Bos taurus Ubiquitin-like protein ISG15 (ISG15) [O02741]

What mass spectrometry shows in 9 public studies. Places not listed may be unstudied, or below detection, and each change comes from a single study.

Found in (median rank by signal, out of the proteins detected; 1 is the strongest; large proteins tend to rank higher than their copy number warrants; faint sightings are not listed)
soft palate epithelial cells (Bos taurus with Foot-and-mouth disease virus): no. 29 of 2400 (1 study)
MDBK cells (Bos taurus with Caprine alphaherpesvirus 1): no. 67 of 3100 (1 study)
MDBK cells: no. 520 of 3100 (1 study)
endometrial epithelial cells: no. 1000 of 1700 (1 study)
submandibular gland: no. 1400 of 3100 (1 study)
testis: no. 1800 of 4400 (1 study)
peripheral blood lymphocytes: no. 1200 of 1900 (1 study)
rumen epithelium: no. 1800 of 3000 (1 study)
arcuate nucleus: no. 2300 of 4300 (1 study)
anterior pituitary: no. 2200 of 3800 (1 study)